# Homo sapiens MCU Calcium uniporter protein, mitochondrial (entries 1 to 271 of 814)

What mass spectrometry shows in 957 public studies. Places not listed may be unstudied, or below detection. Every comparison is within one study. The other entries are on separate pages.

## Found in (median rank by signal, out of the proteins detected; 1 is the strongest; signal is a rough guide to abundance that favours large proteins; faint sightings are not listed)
- MKN45 cells [rank 240 of 2400 (1 study)]
- intestine [rank 250 of 2600 (1 study)]
- Ishikawa cells [rank 370 of 3900 (1 study)]
- jejunal enterocytes [rank 470 of 6200 (1 study)]
- colon goblet cells [rank 610 of 6800 (1 study)]
- occipital artery [rank 490 of 4200 (1 study)]
- transplanted colon organoids [rank 560 of 4700 (1 study)]
- SK-N-SH cells [rank 480 of 3300 (1 study)]
- pancreatic ductal adenocarcinoma xenograft (Homo sapiens with Mus musculus) [rank 460 of 2800 (1 study)]
- low-grade serous ovarian cancer cells [rank 560 of 3400 (1 study)]
- Calu-3 cells [rank 840 of 7400 (2 studies, 560 to 1100)]
- platelets [rank 560 of 3100 (7 studies, 360 to 1300)]
- enteroids [rank 810 of 6300 (1 study)]
- proximal tubular epithelial cells [rank 830 of 6400 (1 study)]
- intestinal epithelial cell monolayers [rank 780 of 5500 (1 study)]
- jejunal mucosa [rank 860 of 6400 (1 study)]
- KM12 cells [rank 810 of 5500 (2 studies, 790 to 840)]
- SK-N-SH cells (Homo sapiens with West Nile virus) [rank 630 of 3200 (1 study)]
- pancreatic tumor epithelium [rank 630 of 3200 (1 study)]
- OVSAHO cells [rank 800 of 5000 (1 study)]
- RH36 cells [rank 740 of 4300 (1 study)]
- NUGC-4 cells [rank 550 of 2300 (1 study)]
- temporal artery [rank 750 of 4200 (1 study)]
- PEO1 cells [rank 940 of 6300 (1 study)]
- jejunal enteroids [rank 1000 of 6700 (1 study)]
- IGROV1 cells [rank 890 of 5200 (1 study)]
- esophagus [rank 960 of 5800 (3 studies, 870 to 2000)]
- KM12L4a cells [rank 960 of 5600 (1 study)]
- intestinal organoid monolayers (Homo sapiens with microbial community) [rank 1000 of 6300 (1 study)]
- SW1710 cells [rank 660 of 2500 (1 study)]
- KYSE-270 cells [rank 1200 of 8300 (1 study)]
- right atrium [rank 980 of 5300 (1 study)]
- epithelial cells [rank 730 of 2900 (1 study)]
- bile duct [rank 940 of 4600 (1 study)]
- colorectal adenoma [rank 1000 of 5200 (2 studies, 490 to 1500)]
- hippocampal graft (Homo sapiens with Mus musculus) [rank 1200 of 7600 (1 study)]
- OV231 cells [rank 1200 of 7200 (1 study)]
- SK-BR-3 cells [rank 1100 of 5600 (1 study)]
- alveolar type 2 epithelial cells [rank 730 of 2600 (1 study)]
- blood platelets [rank 730 of 2600 (4 studies, 430 to 1300)]
- hepatic stellate cells [rank 1200 of 6400 (1 study)]
- limbal epithelial stem cells [rank 930 of 4100 (1 study)]
- left atrium [rank 1100 of 5300 (1 study)]
- KM12SM cells [rank 1200 of 6700 (1 study)]
- SK-N-SH cells (Homo sapiens with Japanese encephalitis virus) [rank 830 of 3200 (1 study)]
- sputum [rank 760 of 2600 (1 study)]
- KM12C cells [rank 1200 of 6800 (1 study)]
- adipose tissue mast cells [rank 820 of 3000 (1 study)]
- blood neutrophils [rank 890 of 3500 (10 studies, middle half 800 to 980)]
- cerebellum [rank 930 of 3700 (5 studies, 640 to 1500)]
- HCCLM3 cells [rank 1200 of 5800 (1 study)]
- astrocytes (Homo sapiens with Human immunodeficiency virus 1 with Severe acute respiratory syndrome coronavirus 2) [rank 1200 of 5600 (1 study)]
- pancreatic stroma [rank 1100 of 5300 (1 study)]
- soleus muscle [rank 1100 of 4700 (2 studies, 640 to 1500)]
- N/TERT-1 keratinocytes [rank 1300 of 6900 (1 study)]
- blood [rank 920 of 3400 (1 study)]
- low-density neutrophils [rank 910 of 3200 (1 study)]
- NIH:OVCAR-3 cells [rank 1100 of 4900 (1 study)]
- synovial fibroblasts [rank 1300 of 6000 (1 study)]
- temporal cortex [rank 1100 of 4800 (2 studies, 1100 to 1200)]
- skin mast cells [rank 890 of 2900 (1 study)]
- small airway [rank 850 of 2600 (1 study)]
- microglia [rank 1400 of 7200 (1 study)]
- valve interstitial cells [rank 1400 of 7600 (1 study)]
- honeycomb cyst airway [rank 1000 of 3500 (1 study)]
- astrocytes (Homo sapiens with Severe acute respiratory syndrome coronavirus 2) [rank 1300 of 5600 (1 study)]
- Calu-3 cells (Homo sapiens with Severe acute respiratory syndrome coronavirus 2) [rank 1500 of 7400 (4 studies, 740 to 2300)]
- induced hepatocytes [rank 1300 of 5900 (1 study)]
- carotid atherosclerotic plaque [rank 1100 of 4400 (1 study)]
- A549 cells (Homo sapiens with Influenza A virus) [rank 1500 of 7100 (4 studies, 1200 to 2400)]
- ovarian clear cell carcinoma cells [rank 1400 of 6100 (1 study)]
- PSN1 cells [rank 1700 of 8900 (1 study)]
- colorectal cancer organoids [rank 1400 of 6200 (3 studies, 1200 to 1900)]
- prostate cancer organoids [rank 1500 of 7100 (1 study)]
- skin organoid epidermis [rank 1500 of 7100 (1 study)]
- MKN cells [rank 840 of 2200 (1 study)]
- peripheral blood AML blasts [rank 1300 of 5500 (1 study)]
- epithelium overlying fibroblastic foci [rank 890 of 2500 (1 study)]
- neutrophils [rank 990 of 3100 (4 studies, 860 to 2000)]
- A549-hACE2 cells [rank 1500 of 6700 (1 study)]
- type 1 skeletal muscle fibers [rank 790 of 1900 (1 study)]
- gingival fibroblasts (Homo sapiens with Human alphaherpesvirus 1) [rank 1300 of 5200 (1 study)]
- skin tumor [rank 1500 of 6500 (1 study)]
- colon organoids [rank 1400 of 5400 (2 studies, 1300 to 1400)]
- pancreas [rank 1500 of 6200 (3 studies, 450 to 2900)]
- cultured adipocytes [rank 1400 of 6000 (1 study)]
- H441 cells [rank 1600 of 7600 (3 studies, 1500 to 2000)]
- CD4+ T cells [rank 1700 of 7700 (1 study)]
- A549 cells (Homo sapiens with Human adenovirus C serotype 5) [rank 1400 of 5600 (1 study)]
- OECM-1 cells [rank 1600 of 6700 (1 study)]
- A549 cells (Homo sapiens with Influenza B virus) [rank 1400 of 5300 (1 study)]
- Huh1 cells [rank 1500 of 5900 (2 studies, 1300 to 1700)]
- skin-derived mast cells [rank 1200 of 4100 (1 study)]
- A549-hACE2 cells (Homo sapiens with Severe acute respiratory syndrome coronavirus 2) [rank 1600 of 6700 (1 study)]
- patient-derived tumoroids [rank 1600 of 6600 (1 study)]
- bone marrow mesenchymal stromal cells [rank 1300 of 4800 (2 studies, 800 to 1900)]
- OVCAR-3 cells [rank 1800 of 8700 (2 studies, 1200 to 2400)]
- QH cells [rank 1100 of 3500 (1 study)]
- double-positive cells [rank 1500 of 5800 (1 study)]
- gastric cancer cell lines [rank 1700 of 7500 (1 study)]
- blastocyst [rank 1500 of 5800 (1 study)]
- nasal epithelium ALI culture (Homo sapiens with Severe acute respiratory syndrome coronavirus 2) [rank 1300 of 4300 (1 study)]
- H1975 cells [rank 1100 of 3000 (1 study)]
- muscle-tendon tissue [rank 1100 of 3000 (1 study)]
- skeletal muscle [rank 920 of 2200 (15 studies, middle half 750 to 1000)]
- JHOC-5 cells [rank 1600 of 6900 (2 studies, 860 to 2400)]
- telencephalic organoids [rank 1500 of 5900 (1 study)]
- pancreatic tumor [rank 1400 of 5100 (4 studies, 1000 to 2400)]
- brown adipocytes [rank 1100 of 3100 (1 study)]
- neurons [rank 1600 of 5800 (1 study)]
- neural stem cells [rank 1900 of 8400 (2 studies, 1600 to 2200)]
- nasal epithelium ALI culture [rank 1300 of 4300 (1 study)]
- cervical squamous cell carcinoma cells [rank 1600 of 6300 (1 study)]
- ileal surface epithelium [rank 670 of 1100 (1 study)]
- peripheral blood leukemia cells [rank 1600 of 5600 (3 studies, 1600 to 2500)]
- OE19 cells [rank 1200 of 3200 (1 study)]
- colon [rank 1400 of 4300 (6 studies, 720 to 1800)]
- skeletal muscle fibers [rank 1000 of 2300 (6 studies, 680 to 1500)]
- A549 cells [rank 1700 of 6300 (27 studies, middle half 1300 to 2200)]
- RD cells [rank 1800 of 7700 (2 studies, 1000 to 2700)]
- HSMM-C3 cells [rank 1400 of 4100 (1 study)]
- CA1 region of hippocampus [rank 1600 of 5300 (1 study)]
- peripheral blood mononuclear cells [rank 1700 of 6100 (4 studies, 1100 to 3500)]
- HMC3 cells [rank 1900 of 8100 (2 studies, 1700 to 2100)]
- SK-OV-3 cells [rank 1400 of 4400 (4 studies, 870 to 2000)]
- skeletal muscle myotubes [rank 1300 of 3400 (2 studies)]
- myotubes [rank 1300 of 3700 (2 studies, 1000 to 1600)]
- foreskin fibroblasts [rank 1500 of 5100 (2 studies, 1300 to 1800)]
- colon mucosa [rank 1300 of 3700 (4 studies, 1200 to 1600)]
- A-498 cells [rank 1600 of 5300 (2 studies, 1400 to 1800)]
- astrocytes [rank 1500 of 4800 (2 studies, 1300 to 1700)]
- A549-ACE2 cells (Homo sapiens with Severe acute respiratory syndrome coronavirus 2) [rank 1700 of 6000 (2 studies, 1600 to 1800)]
- Caki-2 cells [rank 1300 of 3300 (1 study)]
- pelvis bone marrow [rank 1600 of 5500 (1 study)]
- olfactory mucosa [rank 1300 of 3300 (1 study)]
- LS180 cells [rank 2300 of 11000 (1 study)]
- A549-ACE2 cells (Homo sapiens with Severe acute respiratory syndrome-related coronavirus) [rank 1700 of 5700 (1 study)]
- A549 cells (Homo sapiens with Severe acute respiratory syndrome coronavirus 2) [rank 1400 of 4100 (4 studies, 1100 to 1600)]
- GP2d cells [rank 1800 of 6200 (1 study)]
- pericytes [rank 1800 of 6500 (1 study)]
- HFFF2 cells [rank 1800 of 6700 (1 study)]
- internal thoracic artery endothelial cells [rank 1200 of 3000 (1 study)]
- DU145 cells [rank 1800 of 6200 (2 studies, 1600 to 1900)]
- urinary bladder [rank 1500 of 4600 (1 study)]
- SKOV3-IP1 cells [rank 1800 of 6300 (1 study)]
- prostate cancer cells [rank 2100 of 8400 (2 studies, 1700 to 2400)]
- monocytes (Homo sapiens with Zika virus) [rank 1200 of 2800 (1 study)]
- induced pluripotent stem cells [rank 2000 of 7500 (16 studies, middle half 1800 to 2400)]
- liver metastasis [rank 1900 of 7000 (1 study)]
- Capan-2 cells [rank 1400 of 3700 (2 studies, 1200 to 1600)]
- ERα-CALUX cells [rank 1600 of 4700 (1 study)]
- occipital cortex [rank 1400 of 3800 (1 study)]
- EGI-1 cells [rank 1800 of 5800 (1 study)]
- A549-ACE2 cells [rank 1800 of 6000 (2 studies, 1700 to 1800)]
- colorectal tumor [rank 1500 of 4000 (5 studies, 1400 to 2000)]
- SU.86.86 cells [rank 2100 of 7900 (1 study)]
- vertebra [rank 1800 of 5700 (1 study)]
- NCI-H660 cells [rank 2300 of 9500 (1 study)]
- TIG-3 cells [rank 1900 of 6700 (1 study)]
- endothelial colony forming cells [rank 2100 of 8300 (1 study)]
- myospheres [rank 1200 of 2500 (1 study)]
- thyroid [rank 1100 of 2200 (1 study)]
- amniotic fluid cells [rank 1200 of 2700 (1 study)]
- perirhinal cortex [rank 1700 of 4900 (1 study)]
- iPSC-derived cardioids [rank 1600 of 4600 (1 study)]
- Caco-2 cells [rank 1600 of 4500 (5 studies, 1400 to 2500)]
- IMR-90 cells [rank 2100 of 7500 (1 study)]
- exocrine pancreas parenchyma [rank 1800 of 5900 (1 study)]
- LX-2 cells [rank 2000 of 7300 (2 studies, 1700 to 2400)]
- skull [rank 1700 of 5100 (1 study)]
- bone marrow plasma cells [rank 1700 of 4900 (2 studies, 1000 to 2400)]
- 2-cell embryo [rank 1900 of 6100 (1 study)]
- bronchial epithelial cells (Homo sapiens with Severe acute respiratory syndrome-related coronavirus) [rank 1800 of 5400 (1 study)]
- CaOV3 cells [rank 1700 of 5000 (1 study)]
- ChiPS4 cells [rank 1500 of 3900 (1 study)]
- dentate gyrus [rank 1700 of 4900 (1 study)]
- kidney tubular epithelial cells [rank 2300 of 9200 (1 study)]
- monocyte-derived macrophages [rank 1900 of 5700 (7 studies, 850 to 2600)]
- CFPAC-1 cells [rank 1200 of 2300 (1 study)]
- AML blasts [rank 1900 of 5800 (2 studies, 1800 to 1900)]
- SW1463 cells [rank 2300 of 8600 (1 study)]
- adipocytes [rank 1500 of 3700 (2 studies, 1300 to 1800)]
- dermal fibroblasts [rank 1900 of 5700 (8 studies, middle half 1100 to 2200)]
- BT-474 cells [rank 2200 of 7700 (2 studies, 1800 to 2600)]
- organotypic epidermis [rank 2100 of 6700 (1 study)]
- AGS cells [rank 1800 of 5300 (3 studies, 1400 to 2600)]
- H4 cells [rank 1800 of 5100 (1 study)]
- HFE145 cells [rank 1200 of 2400 (1 study)]
- TT cells [rank 2300 of 8100 (1 study)]
- HK-2 cells (Homo sapiens with Severe acute respiratory syndrome coronavirus 2) [rank 1700 of 4300 (1 study)]
- thrombus [rank 1100 of 1800 (2 studies, 710 to 1400)]
- Huh7 cells [rank 2200 of 7300 (10 studies, middle half 1800 to 2800)]
- H4 neuroglioma cells [rank 1500 of 3500 (1 study)]
- vertebra bone marrow [rank 1900 of 5400 (1 study)]
- BE(2)-C cells [rank 2200 of 7400 (1 study)]
- glioblastoma stem cells [rank 1400 of 2900 (2 studies, 1300 to 1500)]
- iPSC-derived dopaminergic neurons [rank 2400 of 8800 (1 study)]
- lung tumor [rank 1800 of 4700 (5 studies, 1400 to 2800)]
- oocytes [rank 1100 of 1900 (1 study)]
- midbrain organoids [rank 2000 of 6300 (1 study)]
- lung [rank 2200 of 7300 (4 studies, 1300 to 4000)]
- A549 cells (Homo sapiens with Simian adenovirus Y25 with Severe acute respiratory syndrome coronavirus 2) [rank 2100 of 6400 (1 study)]
- ileum [rank 1500 of 3500 (1 study)]
- bronchial epithelial cells (Homo sapiens with Severe acute respiratory syndrome coronavirus 2) [rank 1900 of 5400 (1 study)]
- differentiated neural progenitor cells [rank 2000 of 5900 (1 study)]
- germinal vesicle oocytes [rank 2000 of 6000 (1 study)]
- breast tumor [rank 1800 of 4700 (4 studies, 1400 to 2000)]
- MCF10A cells [rank 2200 of 7200 (5 studies, 1800 to 2500)]
- OE33 cells [rank 1800 of 4600 (2 studies, 700 to 2800)]
- BxPC-3 cells [rank 1500 of 3400 (2 studies)]
- HK-2 cells [rank 1800 of 4600 (2 studies, 460 to 3100)]
- bronchial epithelial cells [rank 1800 of 4600 (2 studies, 1700 to 1900)]
- iPSC-derived microglia [rank 2200 of 6700 (2 studies, 1500 to 2800)]
- pancreatic duct-like organoids [rank 1900 of 5200 (2 studies, 1500 to 2300)]
- SW620 cells [rank 2200 of 6700 (4 studies, 1300 to 2500)]
- iPSC-derived astrocytes [rank 2200 of 6800 (4 studies, 1000 to 2900)]
- EOL-1 cells [rank 2000 of 5900 (1 study)]
- duodenum [rank 1000 of 1500 (1 study)]
- induced neurons [rank 2200 of 6700 (4 studies, 1700 to 3000)]
- kidney tubulointerstitium [rank 2200 of 6800 (1 study)]
- osteoblasts [rank 2300 of 7100 (1 study)]
- HFF-1 cells [rank 2000 of 5400 (3 studies, 1800 to 2300)]
- iPSC-derived endothelial cells [rank 2200 of 6700 (1 study)]
- SGBS preadipocytes [rank 1400 of 2600 (1 study)]
- type 2 skeletal muscle fibers [rank 1200 of 1900 (1 study)]
- neural progenitor cells [rank 2200 of 6500 (4 studies, 1200 to 4300)]
- oral squamous cell carcinoma [rank 1800 of 4600 (1 study)]
- craniopharyngioma [rank 1600 of 3600 (1 study)]
- RPE1 cells [rank 1900 of 5100 (2 studies, 1400 to 2400)]
- HUVEC [rank 2400 of 7500 (4 studies, 2000 to 2900)]
- endothelial cells [rank 1800 of 4300 (1 study)]
- HPAC cells [rank 1800 of 4300 (2 studies, 1500 to 2100)]
- thoracic aorta [rank 2200 of 6800 (1 study)]
- cholangiocytes [rank 2400 of 7500 (1 study)]
- liver sinusoidal endothelial cells [rank 2300 of 6800 (1 study)]
- pelvis [rank 2000 of 5400 (1 study)]
- bladder cancer cell lines [rank 1900 of 4900 (1 study)]
- NCI-H1975 cells [rank 2000 of 5500 (2 studies, 1700 to 2400)]
- keratinocytes [rank 1800 of 4100 (6 studies, 1600 to 2700)]
- HPAF-II cells [rank 1400 of 2700 (3 studies, 720 to 1800)]
- entorhinal cortex [rank 1900 of 4800 (1 study)]
- ABC-1 cells [rank 1600 of 3300 (1 study)]
- pancreatic stellate cells [rank 1800 of 4200 (1 study)]
- CD34+ bone marrow cells [rank 1800 of 4100 (1 study)]
- brain [rank 1900 of 4700 (5 studies, 1200 to 2500)]
- BT-20 cells [rank 2200 of 6000 (2 studies, 1900 to 2400)]
- U-87 MG cells [rank 2500 of 7900 (2 studies, 2300 to 2700)]
- ovarian tumor [rank 2400 of 7300 (3 studies, 2200 to 2500)]
- iPSC-derived macrophages [rank 2200 of 6400 (2 studies, 1600 to 2900)]
- MDA-MB-468 cells [rank 2100 of 5600 (5 studies, 1700 to 3500)]
- pancreatic islets [rank 2300 of 6900 (1 study)]
- stem cell-derived cardiomyocyte aggregates [rank 1800 of 4000 (1 study)]
- CD4+ CAR-T cells [rank 2000 of 5100 (1 study)]
- Caco-2 cells (Homo sapiens with Severe acute respiratory syndrome coronavirus 2) [rank 2000 of 5100 (4 studies, 1400 to 2600)]
- iPS cells [rank 1800 of 3800 (4 studies, 1100 to 2500)]
- bile [rank 1300 of 2000 (2 studies, 1200 to 1400)]
- MIA PaCa-2 cells [rank 2200 of 6100 (8 studies, middle half 1800 to 2700)]
- white matter [rank 2400 of 6900 (1 study)]
- pericytes (Homo sapiens with Human immunodeficiency virus 1 with Severe acute respiratory syndrome coronavirus 2) [rank 2300 of 6500 (1 study)]
- stem cell-derived cerebral organoids [rank 2100 of 5600 (1 study)]
- bronchoalveolar lavage fluid [rank 1900 of 4600 (1 study)]
- cerebral organoids [rank 2200 of 6100 (6 studies, 1100 to 4000)]
- HFF-1 cells (Homo sapiens with Human betaherpesvirus 5) [rank 2000 of 5100 (1 study)]
- cerebral cortex [rank 2100 of 5500 (5 studies, 1400 to 2500)]
- GSC456 glioblastoma stem cells [rank 2400 of 7000 (1 study)]
- SIG-M5 cells [rank 2200 of 5800 (1 study)]
- glioma stem cells [rank 2400 of 7000 (3 studies, 1400 to 3300)]
- epidermal keratinocytes [rank 1700 of 3400 (2 studies, 1600 to 1800)]
- H460 cells [rank 2000 of 4800 (2 studies, 1700 to 2300)]
- MEG-01 cells [rank 2500 of 7300 (2 studies, 1800 to 3100)]
- Panc 10.05 cells [rank 2100 of 5500 (1 study)]